14(15)-EpETE

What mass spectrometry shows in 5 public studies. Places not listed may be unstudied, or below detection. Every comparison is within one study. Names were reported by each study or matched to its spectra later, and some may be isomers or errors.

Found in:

• blood serum (Mus musculus) — 3 studies
• colon (Rattus norvegicus) — 1 study
• blood plasma (Rattus norvegicus) — 1 study

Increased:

• EPA-FFA vs control diet — blood plasma of male F344 Pirc rats — 8.8× (n=7)
• low-dose TP-252 vs control diet — blood plasma of male F344 Pirc rats — 12× (n=7)
• high-dose TP-252 vs control diet — blood plasma of male F344 Pirc rats — 19× (n=7)
• high-dose TP-252 plus naproxen vs control diet — blood plasma of male F344 Pirc rats — 15× (n=7)
• Ldlr knockout vs wild type, both on high cholesterol/high fat diet — thioglycollate-elicited peritoneal macrophages of male mice — quantified only in Ldlr KO Western diet (n=9)

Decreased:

• high-dose TP-252 plus naproxen vs control diet — tumor-adjacent normal colon of male F344 Pirc rats — 2.5× (n=7)
• high cholesterol/high fat diet vs normal diet, both wild type — thioglycollate-elicited peritoneal macrophages of male mice — quantified only in WT normal diet (n=9)